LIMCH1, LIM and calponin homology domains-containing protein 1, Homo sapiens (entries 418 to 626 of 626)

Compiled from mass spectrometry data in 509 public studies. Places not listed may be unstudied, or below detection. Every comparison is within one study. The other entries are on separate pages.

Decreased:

* covalent PIN1 inhibitor CL41 vs DMSO — cultured human cells — 1.4-fold (n=2)
* FBL knockdown vs scrambled control, 96 h — cultured human cells — 1.5-fold (n=3)
* 30 days of differentiation vs undifferentiated stem cells — human neocortex-derived neuroepithelial stem cell cultures — 1.9-fold (n=3)
* 60 days of differentiation vs undifferentiated stem cells — human neocortex-derived neuroepithelial stem cell cultures — 2.3-fold (n=3)
* 90 days of differentiation vs undifferentiated stem cells — human neocortex-derived neuroepithelial stem cell cultures — 2-fold (n=3)
* rosiglitazone vs solvent control — adipocytes differentiated in culture from stromal vascular fraction cells of human subcutaneous adipose tissue — 2.1-fold (n=7)
* Barrett's esophagus vs normal esophagus — esophageal biopsies from humans — 57-fold (n=5)
* invasive carcinoma vs FOXJ1-negative epithelium — laser-microdissected epithelial cells from human fallopian tube lesions and high-grade serous carcinoma — 2.2-fold (n=6)
* HCMV infection (48 h) vs mock, in wild-type cells — human HFF-1 foreskin fibroblasts — 2.6-fold (n=4)
* HCMV infection (72 h) vs mock, in wild-type cells — human HFF-1 foreskin fibroblasts — 2.2-fold (n=4)
* HCMV infection (72 h) vs mock, in ZAP knockout cells — human HFF-1 foreskin fibroblasts — 2-fold (n=4)
* narciclasine (24 h) vs DMSO — human HMC3 microglial cells — 1.7-fold (n=3)
* 10 mM FAC vs untreated — human Huh7 hepatoma cells — 1.6-fold (n=4)
* 10 mM FAC with copper vs untreated — human Huh7 hepatoma cells — 1.6-fold (n=4)
* aneurysm tissue without thrombus vs control aorta — infrarenal abdominal aorta tissue from human adults — 19-fold (n=5)
* passage 0 vs day 17 of differentiation — human induced pluripotent stem cells differentiated into keratinocytes in culture — 5.4-fold (n=5)
* H1N1 (MOI 5, 48 h) vs mock infection — human iPSC-derived (KOLF2.1J) neurons differentiated for 21 days — 1.6-fold (n=3)
* HSV-1 (MOI 1, 5 days) vs mock infection — human iPSC-derived (KOLF2.1J) neurons differentiated for 21 days — 2.1-fold (n=3)
* pitavastatin (24 h) vs DMSO, in BRAF-inhibitor resistant cells — human K029A melanoma cells — 1.4-fold (n=3)
* pitavastatin (24 h) vs DMSO, in LacZ-expressing cells — chronically BRAF-inhibitor adapted human K029A melanoma cells — 1.4-fold (n=3)
* idiopathic pulmonary fibrosis vs control — lung tissue biopsies from adult patients — 1.8-fold (n=11)
* lung tumor vs normal tumor-adjacent tissue — lung tissue of non-small cell lung cancer patients — 3.9-fold (n=25)
* squamous cell carcinoma vs adenocarcinoma — early-stage non-small cell lung cancer tumours — 1.8-fold (n=32)
* TGF-β1 (10 days) vs untreated — human MCF10A cells — 1.4-fold (n=2)
* BMH-21 (18 h) vs untreated — human MDA-MB-231 breast cancer cells — 1.7-fold (n=5)
* radioresistant vs parental (radiosensitive) — human MDA-MB-231 triple-negative breast cancer cells — 16-fold (n=3)
* day 59 duct-like organoids vs day 13 pancreatic progenitors — pancreatic cells differentiated in vitro from human embryonic stem cell line HUES8 — 1.6-fold (n=3)
* 5 uM brequinar (24 h) vs DMSO — human PaTu-8988T pancreatic cancer cells — 1.5-fold (n=3)
* PC3 prostate cancer cells vs benign RWPE-1 cells, both in MEM — human PC3 prostate cancer cells vs human RWPE-1 benign prostate epithelial cells — 2.8-fold (n=3)
* 48 h after enzymatic dissociation vs undissociated monolayer — human induced pluripotent stem cell-derived retinal pigment epithelium monolayers — 1.4-fold (n=3)
* palbociclib alone (enlarged) vs palbociclib plus Torin1 for 6 days — human RPE1 cells arrested in G1 with palbociclib — 1.4-fold (n=3)
* 2 days after wounding vs 1 day after wounding — full-thickness skin biopsies from leg wounds of healthy older adults — 1.3-fold (n=14)
* 7 days after wounding vs 1 day after wounding — full-thickness skin biopsies from leg wounds of healthy older adults — 1.9-fold (n=14)
* CDS2 knockout vs control sgRNA — human SK-MEL-2 melanoma cells — 1.5-fold (n=4)
* MZ1-resistant vs parental — human SUM159 breast cancer cells — 3.7-fold (n=4)
* temozolomide for 6 days vs untreated — human U251 glioblastoma cells under continuous temozolomide treatment — 2.2-fold (n=5)
* temozolomide for 10 days vs untreated — human U251 glioblastoma cells under continuous temozolomide treatment — 1.9-fold (n=5)
* H2O2 (60 min) vs untreated — chromatin fraction of human U2OS cells — 1.7-fold (n=4)
* TBXT-inhibiting DARPin D4 vs control DARPin E3_5, both with non-targeting sgRNA — human UM-Chor1 chordoma cells expressing Cas9 — 2.5-fold (n=3)
* TBXT-inhibiting DARPin D4 vs control DARPin E3_5, both with IGFBP3 knockout — human UM-Chor1 chordoma cells expressing Cas9 — 2.1-fold (n=3)
* etoposide-resistant WERI-ETOR vs parental WERI-RB1 — human WERI-RB1 retinoblastoma cells — 2.2-fold (n=5)

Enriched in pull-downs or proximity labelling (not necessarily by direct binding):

* HA-SARS-CoV ORF9b pull-down vs control pull-down — anti-HA pull-downs from human A549 cells expressing HA-tagged viral proteins — 8.3-fold (n=4)
* StcE E447D pull-down vs unenriched lysate — StcE E447D mucin pull-downs from human Capan-2 pancreatic cancer cell lysate vs human Capan-2 pancreatic cancer cell lysate — 12-fold (n=3)
* V5-CT45 pull-down vs V5 alone — anti-V5 pull-downs from human COV318 ovarian cancer cells — 3.1-fold (n=3)
* IQGAP3 promoter region 1 DNA pull-down vs control pull-down — biotinylated DNA pull-downs from nuclear extracts of human glioblastoma stem cells — quantified only in promoter region 1 (n=2)
* IQGAP3 promoter region 2 DNA pull-down vs control pull-down — biotinylated DNA pull-downs from nuclear extracts of human glioblastoma stem cells — quantified only in promoter region 2 (n=2)
* GSE1-V5 pull-down vs untagged control pull-down, both etoposide-treated — anti-V5 pull-downs from human HAP1 cells — 2.5-fold (n=3)
* BirA*-FLAG-HDLBP induced (doxycycline) vs uninduced, both with biotin — streptavidin pull-downs of biotinylated proteins from human HEK293 Flp-In T-REx cells carrying BirA*-FLAG-HDLBP — quantified only in HDLBP BioID (n=2)
* 1 uM Rabazi probe vs 1 uM rabeprazole without azide — probe-labelling pull-downs from human HEK293 MSR cells — 2.4-fold (n=3)
* 10 uM Rabazi probe vs 10 uM rabeprazole without azide — probe-labelling pull-downs from human HEK293 MSR cells — 2.2-fold (n=3)
* FLAG-SCRIB pull-down vs control pull-down — anti-FLAG pull-downs from human HEK293T cells — quantified only in SCRIB bait (n=9)
* anti-AAK1 IP from wild-type vs AAK1 knockout cells — anti-AAK1 immunoprecipitates from human hTERT RPE1 cells — 8.9-fold (n=4)

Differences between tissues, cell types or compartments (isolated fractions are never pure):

* late vs early endosomes, infected without amphotericin B — Homo sapiens A549 cells — 2.6-fold lower (n=3)
* primary adipocytes vs stromal vascular fraction — Homo sapiens — 2.6-fold higher (n=7)
* cortical plate vs ventricular zone — microdissected layers of human developing neocortex — 2.7-fold higher (n=4, technical repeats)
* epithelium overlying fibroblastic foci vs IPF alveoli — laser-capture microdissected formalin-fixed lung tissue from humans — 3.4-fold lower (n=11)
* foreskin fibroblasts vs H9 embryonic stem cells — Homo sapiens — 1.4-fold higher (n=3)
* nuclear fraction vs cytoplasmic fraction — Homo sapiens HEK293F cells — 3.5-fold higher (n=4)
* HT-29 cells vs iPSCs — Homo sapiens — 1.9-fold higher (n=3)
* KURAMOCHI vs CAOV3 cells — Homo sapiens — 1.6-fold lower (n=6)
* left atrium vs left ventricle — human heart tissue biopsies from patients undergoing mitral valve surgery — 3.3-fold lower (n=3)
* CD44-negative GLAST-negative oligodendrocyte-like cells vs CD44-positive GLAST-positive astrocyte-like cells — sorted cells of the IDH1-mutant astrocytoma-derived line LGG275 after growth factor withdrawal — 3.9-fold lower (n=3)
* fibroblast-like synoviocytes vs mesenchymal stromal cells — Homo sapiens — 4-fold lower (n=5)
* whole adipose tissue vs stromal vascular fraction — Homo sapiens — 3-fold higher (n=7)

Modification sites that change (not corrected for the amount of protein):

* K867 acetylation (Q9UPQ0): MS-275 (3 µM, 24 h) vs untreated — human HAP1 cells — 1.5-fold higher (n=3)
* K867 acetylation (Q9UPQ0): HDAC2 knockout with catalytically inactive HDAC2 vs wild type — human HAP1 cells — 2-fold higher (n=3)
* K867 acetylation (Q9UPQ0): HDAC3 knockout with catalytically inactive HDAC3 vs wild type — human HAP1 cells — 1.9-fold higher (n=3)
* S169 phosphorylation (Q9UPQ0): CT45 siRNA vs control siRNA, untreated — human 59M ovarian cancer cells — 2.3-fold lower (n=4)
* S169 phosphorylation (Q9UPQ0): MRTX1257 (72 h) vs DMSO — human NCI-H358 lung cancer cells — 2.3-fold higher (n=4)
* S169 phosphorylation (Q9UPQ0): monkeypox virus infection (24 h) vs mock — human foreskin fibroblast HFF-1 cells — quantified only in MPXV 24 h (n=5)
* S169 phosphorylation (Q9UPQ0): USP7 inhibitor (2 h) vs untreated — human retinal pigment epithelial cells — 1.7-fold higher (n=3)
* S169 phosphorylation (Q9UPQ0): USP7 inhibitor (4 h) vs untreated — human retinal pigment epithelial cells — 1.5-fold higher (n=2)
* S169 phosphorylation (Q9UPQ0): 4 days vs 0 min of differentiation — human pluripotent stem cells differentiating into cerebral organoids — 3.2-fold lower (n=4)
* S169 phosphorylation (Q9UPQ0): 8 days vs 0 min of differentiation — human pluripotent stem cells differentiating into cerebral organoids — 2.4-fold lower (n=4)
* S190 phosphorylation (Q9UPQ0): 10 µM L41 (72 h) vs untreated — human U251 glioblastoma cells — 1.7-fold higher (n=4)
* S192 phosphorylation (Q9UPQ0): MRTX1257 (72 h) vs DMSO — human NCI-H358 lung cancer cells — 3-fold higher (n=4)
* S192 phosphorylation (Q9UPQ0): DYRK1A(WT)-SFB overexpression vs parental — human RPE-1 retinal pigment epithelial cells — 1.7-fold higher (n=4)
* S192 phosphorylation (Q9UPQ0): kinase-dead DYRK1A(K188R)-SFB vs wild-type DYRK1A-SFB overexpression — human RPE-1 retinal pigment epithelial cells — 1.7-fold lower (n=4)
* S192 phosphorylation (Q9UPQ0): differentiated adipocytes (solvent) vs preadipocytes — differentiated human SGBS adipocytes at day 12 vs human SGBS preadipocytes — 6.2-fold lower (n=4)
* S192 phosphorylation (Q9UPQ0): 10 µM L41 (72 h) vs untreated — human U251 glioblastoma cells — 1.6-fold higher (n=4)
* S201 phosphorylation (Q9UPQ0): 10% serum (10 min) vs untreated — human BT-474 cells — 2.8-fold lower (n=4)
* S201 phosphorylation (Q9UPQ0): cisplatin for 24 h vs untreated, V5-CT45 cells — human OVCAR5 ovarian cancer cells — 1.9-fold higher (n=4)
* S201 phosphorylation (Q9UPQ0): DYRK1A(WT)-SFB overexpression vs parental — human RPE-1 retinal pigment epithelial cells — 2.2-fold higher (n=4)
* S201 phosphorylation (Q9UPQ0): kinase-dead DYRK1A(K188R)-SFB vs wild-type DYRK1A-SFB overexpression — human RPE-1 retinal pigment epithelial cells — 2-fold lower (n=4)
* S212 phosphorylation (Q9UPQ0): DYRK1B-SFB overexpression (doxycycline, 36 h) vs DYRK1B control line — human RPE1 epithelial cells — 1.8-fold higher (n=2)
* S212 phosphorylation (Q9UPQ0): 2 µM rosiglitazone vs solvent control — differentiated human SGBS adipocytes at day 12 — 3.7-fold lower (n=4)
* S212 phosphorylation (Q9UPQ0): differentiated adipocytes (solvent) vs preadipocytes — differentiated human SGBS adipocytes at day 12 vs human SGBS preadipocytes — 2.5-fold lower (n=4)
* S217 phosphorylation (Q9UPQ0): CT45 siRNA vs control siRNA, untreated — human 59M ovarian cancer cells — 1.5-fold higher (n=4)
* S217 phosphorylation (Q9UPQ0): MRTX1257 (24 h) vs DMSO — human NCI-H358 lung cancer cells — 2-fold higher (n=4)
* S217 phosphorylation (Q9UPQ0): MRTX1257 (72 h) vs DMSO — human NCI-H358 lung cancer cells — 3.8-fold higher (n=4)
* S217 phosphorylation (Q9UPQ0): cisplatin for 24 h vs untreated, V5-CT45 cells — human OVCAR5 ovarian cancer cells — 1.6-fold lower (n=4)
* S217 phosphorylation (Q9UPQ0): DYRK1A(WT)-SFB overexpression vs parental — human RPE-1 retinal pigment epithelial cells — 2.1-fold higher (n=4)
* S217 phosphorylation (Q9UPQ0): kinase-dead DYRK1A(K188R)-SFB vs wild-type DYRK1A-SFB overexpression — human RPE-1 retinal pigment epithelial cells — 2.4-fold lower (n=4)
* S217 phosphorylation (Q9UPQ0): differentiated adipocytes (solvent) vs preadipocytes — differentiated human SGBS adipocytes at day 12 vs human SGBS preadipocytes — 3.2-fold lower (n=4)
* S217 phosphorylation (Q9UPQ0): 1 day vs 0 min of differentiation — human pluripotent stem cells differentiating into cerebral organoids — 1.5-fold higher (n=4)
* S217 phosphorylation (Q9UPQ0): 4 days vs 0 min of differentiation — human pluripotent stem cells differentiating into cerebral organoids — 1.8-fold lower (n=4)
* S217 phosphorylation (Q9UPQ0): 8 days vs 0 min of differentiation — human pluripotent stem cells differentiating into cerebral organoids — 1.7-fold lower (n=4)
* S217 phosphorylation (Q9UPQ0): 10 µM ALGERNON (72 h) vs untreated — human U251 glioblastoma cells — 2.8-fold lower (n=4)
* S225 phosphorylation (Q9UPQ0): 2 µM rosiglitazone vs solvent control — differentiated human SGBS adipocytes at day 12 — 2.2-fold higher (n=4)
* S225 phosphorylation (Q9UPQ0): differentiated adipocytes (solvent) vs preadipocytes — differentiated human SGBS adipocytes at day 12 vs human SGBS preadipocytes — 4.8-fold lower (n=4)
* S226 phosphorylation (Q9UPQ0): 2 µM rosiglitazone vs solvent control — differentiated human SGBS adipocytes at day 12 — 1.9-fold lower (n=4)
* S226 phosphorylation (Q9UPQ0): differentiated adipocytes (solvent) vs preadipocytes — differentiated human SGBS adipocytes at day 12 vs human SGBS preadipocytes — 2.4-fold lower (n=4)
* S231 phosphorylation (Q9UPQ0): MRTX1257 (24 h) vs DMSO — human NCI-H358 lung cancer cells — 1.4-fold higher (n=4)
* S231 phosphorylation (Q9UPQ0): MRTX1257 (72 h) vs DMSO — human NCI-H358 lung cancer cells — 2.2-fold higher (n=4)
* S231 phosphorylation (Q9UPQ0): monkeypox virus infection (24 h) vs mock — human foreskin fibroblast HFF-1 cells — 6.2-fold higher (n=5)
* S231 phosphorylation (Q9UPQ0): DYRK1A(WT)-SFB overexpression vs parental — human RPE-1 retinal pigment epithelial cells — 1.9-fold higher (n=4)
* S231 phosphorylation (Q9UPQ0): kinase-dead DYRK1A(K188R)-SFB vs wild-type DYRK1A-SFB overexpression — human RPE-1 retinal pigment epithelial cells — 2-fold lower (n=4)
* S231 phosphorylation (Q9UPQ0): 2 µM rosiglitazone vs solvent control — differentiated human SGBS adipocytes at day 12 — 3.7-fold lower (n=4)
* S231 phosphorylation (Q9UPQ0): 1 day vs 0 min of differentiation — human pluripotent stem cells differentiating into cerebral organoids — 1.5-fold higher (n=4)
* S231 phosphorylation (Q9UPQ0): 4 days vs 0 min of differentiation — human pluripotent stem cells differentiating into cerebral organoids — 1.8-fold lower (n=4)
* S231 phosphorylation (Q9UPQ0): 8 days vs 0 min of differentiation — human pluripotent stem cells differentiating into cerebral organoids — 1.6-fold lower (n=4)
* S231 phosphorylation (Q9UPQ0): hypoxia and glucose deprivation vs normoxia and glucose-replete — human T24 bladder cancer cells — 1.6-fold higher (n=3)
* S233 phosphorylation (Q9UPQ0): differentiated adipocytes (solvent) vs preadipocytes — differentiated human SGBS adipocytes at day 12 vs human SGBS preadipocytes — 4-fold lower (n=4)
* S256 phosphorylation (Q9UPQ0): MRTX1257 (72 h) vs DMSO — human NCI-H358 lung cancer cells — 2.3-fold higher (n=4)
* S297 phosphorylation (Q9UPQ0): HBSS starvation (1 h) vs fed DMEM — human A549 cells — 1.9-fold higher (n=6)
* S297 phosphorylation (Q9UPQ0): MRTX1257 (72 h) vs DMSO — human NCI-H358 lung cancer cells — 2.2-fold higher (n=4)
* S297 phosphorylation (Q9UPQ0): 10% serum (10 min) vs untreated — human HaCaT cells — 1.7-fold lower (n=4)
* S297 phosphorylation (Q9UPQ0): 2 µM rosiglitazone vs solvent control — differentiated human SGBS adipocytes at day 12 — quantified only in solvent (n=4)
* S297 phosphorylation (Q9UPQ0): differentiated adipocytes (solvent) vs preadipocytes — differentiated human SGBS adipocytes at day 12 vs human SGBS preadipocytes — 3.2-fold lower (n=4)
* S299 phosphorylation (Q9UPQ0): 10% serum (10 min) vs untreated — human ML-1 cells — 2.8-fold higher (n=4)
* S303 phosphorylation (Q9UPQ0): 10% serum (10 min) vs untreated — human DLD-1 cells — 9.8-fold higher (n=4)
* S303 phosphorylation (Q9UPQ0): MRTX1257 (72 h) vs DMSO — human NCI-H358 lung cancer cells — 2.7-fold higher (n=4)
* S303 phosphorylation (Q9UPQ0): vvDD-IL2 vaccinia virus infection vs mock — human PANC-1 pancreatic carcinoma cells — 1.4-fold higher (n=4)
* S303 phosphorylation (Q9UPQ0): differentiated adipocytes (solvent) vs preadipocytes — differentiated human SGBS adipocytes at day 12 vs human SGBS preadipocytes — 20-fold lower (n=4)
* S303 phosphorylation (Q9UPQ0): trametinib (1 µM, 2 h) vs DMSO — human WM239a melanoma cells stably expressing BRAF V600E — 4.3-fold lower (n=4)
* S325 and/or S327 phosphorylation (Q9UPQ0): 2 µM rosiglitazone vs solvent control — differentiated human SGBS adipocytes at day 12 — quantified only in solvent (n=4)
* S377 phosphorylation (Q9UPQ0): VEGFA (5 min) vs untreated — human coronary artery endothelial cells in culture — 2.8-fold higher (n=4)
* S377 phosphorylation (Q9UPQ0): VEGFA (15 min) vs untreated — human coronary artery endothelial cells in culture — 4.7-fold higher (n=4)
* S377 phosphorylation (Q9UPQ0): 10% serum (10 min) vs untreated — human DLD-1 cells — 5.1-fold higher (n=4)
* S377 phosphorylation (Q9UPQ0): 10% serum (10 min) vs untreated — human HaCaT cells — 5.1-fold higher (n=4)
* S377 phosphorylation (Q9UPQ0): monkeypox virus infection (12 h) vs mock — human foreskin fibroblast HFF-1 cells — 4-fold higher (n=5)
* S377 phosphorylation (Q9UPQ0): monkeypox virus infection (24 h) vs mock — human foreskin fibroblast HFF-1 cells — 2.4-fold higher (n=5)
* S377 phosphorylation (Q9UPQ0): 10% serum (10 min) vs untreated — human ML-1 cells — 1.5-fold higher (n=4)
* S377 phosphorylation (Q9UPQ0): cisplatin for 24 h vs untreated, V5-CT45 cells — human OVCAR5 ovarian cancer cells — 1.6-fold lower (n=4)
* S377 phosphorylation (Q9UPQ0): DYRK1B-SFB overexpression (doxycycline, 36 h) vs DYRK1B control line — human RPE1 epithelial cells — 1.5-fold higher (n=2)
* S377 phosphorylation (Q9UPQ0): 2 µM rosiglitazone vs solvent control — differentiated human SGBS adipocytes at day 12 — 1.7-fold lower (n=4)
* S377 phosphorylation (Q9UPQ0): differentiated adipocytes (solvent) vs preadipocytes — differentiated human SGBS adipocytes at day 12 vs human SGBS preadipocytes — 21-fold lower (n=4)
* S377 phosphorylation (Q9UPQ0): 1Ins analog (10 nM, 15 min) vs unstimulated — human SH-SY5Y neuroblastoma cells, serum-starved for 4 h — 1.5-fold higher (n=6)
* S471 phosphorylation (Q9UPQ0): 10% serum (10 min) vs untreated — human ML-1 cells — 180-fold higher (n=4)
* S493 phosphorylation (Q9UPQ0): 10% serum (10 min) vs untreated — human ML-1 cells — 9.2-fold higher (n=4)
* S493 phosphorylation (Q9UPQ0): 2 µM rosiglitazone vs solvent control — differentiated human SGBS adipocytes at day 12 — 3.7-fold lower (n=4)
* S493 phosphorylation (Q9UPQ0): differentiated adipocytes (solvent) vs preadipocytes — differentiated human SGBS adipocytes at day 12 vs human SGBS preadipocytes — 8.1-fold lower (n=4)
* S511 phosphorylation (Q9UPQ0): 10% serum (10 min) vs untreated — human ML-1 cells — 29-fold higher (n=4)
* S523 phosphorylation (Q9UPQ0): MRTX1257 (72 h) vs DMSO — human NCI-H358 lung cancer cells — 1.5-fold higher (n=4)
* S523 phosphorylation (Q9UPQ0): DYRK1B-SFB overexpression (doxycycline, 36 h) vs DYRK1B control line — human RPE1 epithelial cells — 1.5-fold lower (n=2)
* S523 phosphorylation (Q9UPQ0): kinase-dead DYRK1A(K188R)-SFB vs wild-type DYRK1A-SFB overexpression — human RPE-1 retinal pigment epithelial cells — 1.3-fold higher (n=4)
* S523 phosphorylation (Q9UPQ0): differentiated adipocytes (solvent) vs preadipocytes — differentiated human SGBS adipocytes at day 12 vs human SGBS preadipocytes — 4.5-fold lower (n=4)
* S601 phosphorylation (Q9UPQ0): MRTX1257 (72 h) vs DMSO — human NCI-H358 lung cancer cells — 2.8-fold higher (n=4)
* S601 phosphorylation (Q9UPQ0): cisplatin for 24 h vs untreated, V5 control cells — human OVCAR5 ovarian cancer cells — 1.7-fold lower (n=4)
* S601 phosphorylation (Q9UPQ0): DYRK1A(WT)-SFB overexpression vs parental — human RPE-1 retinal pigment epithelial cells — 2.1-fold higher (n=4)
* S601 phosphorylation (Q9UPQ0): kinase-dead DYRK1A(K188R)-SFB vs wild-type DYRK1A-SFB overexpression — human RPE-1 retinal pigment epithelial cells — 1.5-fold lower (n=4)
* S670 phosphorylation (Q9UPQ0): 10% serum (10 min) vs untreated — human DLD-1 cells — 1.6-fold lower (n=4)
* S670 phosphorylation (Q9UPQ0): MRTX1257 (24 h) vs DMSO — human NCI-H358 lung cancer cells — 1.7-fold higher (n=4)
* S670 phosphorylation (Q9UPQ0): MRTX1257 (72 h) vs DMSO — human NCI-H358 lung cancer cells — 3.2-fold higher (n=4)
* S670 phosphorylation (Q9UPQ0): brigatinib (2.5 µM, 24 h) vs untreated — human OVCAR-8 ovarian cancer cells — 2.2-fold higher (n=3)
* S670 phosphorylation (Q9UPQ0): DYRK1B-SFB overexpression (doxycycline, 36 h) vs DYRK1B control line — human RPE1 epithelial cells — 2.3-fold higher (n=2)
* S670 phosphorylation (Q9UPQ0): DYRK1A(WT)-SFB overexpression vs parental — human RPE-1 retinal pigment epithelial cells — 3.2-fold higher (n=4)
* S670 phosphorylation (Q9UPQ0): kinase-dead DYRK1A(K188R)-SFB vs wild-type DYRK1A-SFB overexpression — human RPE-1 retinal pigment epithelial cells — 4.9-fold lower (n=4)
* S670 phosphorylation (Q9UPQ0): 2 µM rosiglitazone vs solvent control — differentiated human SGBS adipocytes at day 12 — 2.5-fold lower (n=4)
* S670 phosphorylation (Q9UPQ0): MRTX1257 (72 h) vs DMSO — human SW837 colorectal cancer cells — 1.5-fold higher (n=4)
* S681 phosphorylation (Q9UPQ0): 10% serum (10 min) vs untreated — human DLD-1 cells — 1.5-fold higher (n=4)
* S681 phosphorylation (Q9UPQ0): MRTX1257 (72 h) vs DMSO — human NCI-H358 lung cancer cells — 2-fold higher (n=4)
* S681 phosphorylation (Q9UPQ0): DYRK1B-SFB overexpression (doxycycline, 36 h) vs DYRK1B control line — human RPE1 epithelial cells — 2.3-fold lower (n=2)
* S681 phosphorylation (Q9UPQ0): DYRK1A(WT)-SFB overexpression vs parental — human RPE-1 retinal pigment epithelial cells — 1.7-fold higher (n=4)
* S681 phosphorylation (Q9UPQ0): kinase-dead DYRK1A(K188R)-SFB vs wild-type DYRK1A-SFB overexpression — human RPE-1 retinal pigment epithelial cells — 1.9-fold lower (n=4)
* S718 phosphorylation (Q9UPQ0): 10% serum (10 min) vs untreated — human cardiac myocytes (HCM) in culture — 3.6-fold lower (n=4)
* S718 phosphorylation (Q9UPQ0): MRTX1257 (72 h) vs DMSO — human NCI-H358 lung cancer cells — 2.8-fold higher (n=4)
* S718 phosphorylation (Q9UPQ0): long-term estrogen-deprived (LTED) vs parental, both serum-starved and unstimulated — human MCF7 breast cancer cells — 7.6-fold higher (n=3)
* S718 phosphorylation (Q9UPQ0): tamoxifen-resistant (TAMR) vs parental, both serum-starved and unstimulated — human MCF7 breast cancer cells — 9.2-fold higher (n=3)
* S718 phosphorylation (Q9UPQ0): 10% serum (10 min) vs untreated — human MIA PaCa-2 cells — 13-fold lower (n=4)
* S718 phosphorylation (Q9UPQ0): cisplatin for 24 h vs untreated, V5-CT45 cells — human OVCAR5 ovarian cancer cells — 1.5-fold lower (n=4)
* S718 phosphorylation (Q9UPQ0): okadaic acid vs untreated — human retinal pigment epithelial cells — 1.7-fold lower (n=3)
* S718 phosphorylation (Q9UPQ0): MRTX1257 (72 h) vs DMSO — human SW837 colorectal cancer cells — 2.5-fold lower (n=4)
* S718 phosphorylation (Q9UPQ0): 10 µM ALGERNON (72 h) vs untreated — human U251 glioblastoma cells — 1.8-fold lower (n=4)
* S750 phosphorylation (Q9UPQ0): 10% serum (10 min) vs untreated — human BT-474 cells — 22-fold higher (n=4)
* S750 phosphorylation (Q9UPQ0): 10% serum (10 min) vs untreated — human DLD-1 cells — 2.5-fold higher (n=4)
* S750 phosphorylation (Q9UPQ0): 10% serum (10 min) vs untreated — human ML-1 cells — 2.3-fold higher (n=4)
* S750 phosphorylation (Q9UPQ0): 2 µM rosiglitazone vs solvent control — differentiated human SGBS adipocytes at day 12 — 2-fold lower (n=4)
* S750 phosphorylation (Q9UPQ0): hypoxia and glucose deprivation vs normoxia and glucose-replete — human T24 bladder cancer cells — 2-fold lower (n=3)
* S750 phosphorylation (Q9UPQ0): 10 µM L41 (72 h) vs untreated — human U251 glioblastoma cells — 1.9-fold higher (n=4)
* S875 phosphorylation (Q9UPQ0): 10% serum (10 min) vs untreated — human DLD-1 cells — 5.7-fold higher (n=4)
* S875 phosphorylation (Q9UPQ0): MRTX1257 (72 h) vs DMSO — human NCI-H358 lung cancer cells — 2.1-fold higher (n=4)
* S875 phosphorylation (Q9UPQ0): 10% serum (10 min) vs untreated — human HaCaT cells — 4.6-fold higher (n=4)
* S875 phosphorylation (Q9UPQ0): advanced heart failure vs non-failing control — left ventricle myocardium of adult humans — 1.6-fold lower (n=8)
* S875 phosphorylation (Q9UPQ0): 10% serum (10 min) vs untreated — human ML-1 cells — 2-fold higher (n=4)
* S875 phosphorylation (Q9UPQ0): USP7 inhibitor (2 h) vs untreated — human retinal pigment epithelial cells — 1.3-fold higher (n=3)
* S875 phosphorylation (Q9UPQ0): okadaic acid vs untreated — human retinal pigment epithelial cells — 1.7-fold higher (n=3)
* S875 phosphorylation (Q9UPQ0): DYRK1B-SFB overexpression (doxycycline, 36 h) vs DYRK1B control line — human RPE1 epithelial cells — 1.8-fold higher (n=2)
* S875 phosphorylation (Q9UPQ0): 2 µM rosiglitazone vs solvent control — differentiated human SGBS adipocytes at day 12 — 3.4-fold lower (n=4)
* S907 phosphorylation (Q9UPQ0): DYRK1B-SFB overexpression (doxycycline, 36 h) vs DYRK1B control line — human RPE1 epithelial cells — 4.1-fold higher (n=2)
* S973 phosphorylation (Q9UPQ0): CT45 siRNA vs control siRNA, untreated — human 59M ovarian cancer cells — 2.1-fold lower (n=4)
* S973 phosphorylation (Q9UPQ0): CT45 siRNA vs control siRNA, carboplatin — human 59M ovarian cancer cells — 2.1-fold lower (n=4)
* S973 phosphorylation (Q9UPQ0): MRTX1257 (24 h) vs DMSO — human NCI-H358 lung cancer cells — 1.5-fold higher (n=4)
* S973 phosphorylation (Q9UPQ0): MRTX1257 (72 h) vs DMSO — human NCI-H358 lung cancer cells — 2.4-fold higher (n=4)
* S973 phosphorylation (Q9UPQ0): DYRK1A(WT)-SFB overexpression vs parental — human RPE-1 retinal pigment epithelial cells — 1.4-fold higher (n=4)
* S973 phosphorylation (Q9UPQ0): kinase-dead DYRK1A(K188R)-SFB vs wild-type DYRK1A-SFB overexpression — human RPE-1 retinal pigment epithelial cells — 1.5-fold lower (n=4)
* S973 phosphorylation (Q9UPQ0): 2 µM rosiglitazone vs solvent control — differentiated human SGBS adipocytes at day 12 — 3.1-fold lower (n=4)
* S973 phosphorylation (Q9UPQ0): 1Ins analog (10 nM, 15 min) vs unstimulated — human SH-SY5Y neuroblastoma cells, serum-starved for 4 h — 1.5-fold lower (n=6)
* S973 phosphorylation (Q9UPQ0): 1 day vs 0 min of differentiation — human pluripotent stem cells differentiating into cerebral organoids — 1.4-fold higher (n=4)
* S973 phosphorylation (Q9UPQ0): 4 days vs 0 min of differentiation — human pluripotent stem cells differentiating into cerebral organoids — 1.5-fold lower (n=4)
* S973 phosphorylation (Q9UPQ0): 8 days vs 0 min of differentiation — human pluripotent stem cells differentiating into cerebral organoids — 1.4-fold lower (n=4)
* S973 phosphorylation (Q9UPQ0): 10 µM L41 (72 h) vs untreated — human U251 glioblastoma cells — 2.3-fold higher (n=4)
* S975 phosphorylation (Q9UPQ0): 2 µM rosiglitazone vs solvent control — differentiated human SGBS adipocytes at day 12 — 2.4-fold lower (n=4)
* T215 phosphorylation (Q9UPQ0): CT45 siRNA vs control siRNA, untreated — human 59M ovarian cancer cells — 1.6-fold higher (n=4)
* T215 phosphorylation (Q9UPQ0): 10 µM ALGERNON (72 h) vs untreated — human U251 glioblastoma cells — 3.6-fold lower (n=4)
* T317 phosphorylation (Q9UPQ0): 10% serum (10 min) vs untreated — human ML-1 cells — 4.2-fold higher (n=4)
* T317 phosphorylation (Q9UPQ0): 2 µM rosiglitazone vs solvent control — differentiated human SGBS adipocytes at day 12 — 3.2-fold lower (n=4)
* T672 phosphorylation (Q9UPQ0): brigatinib (2.5 µM, 24 h) vs untreated — human OVCAR-8 ovarian cancer cells — 2.3-fold higher (n=3)
* T724 phosphorylation (Q9UPQ0): MRTX1257 (72 h) vs DMSO — human NCI-H358 lung cancer cells — 3-fold higher (n=4)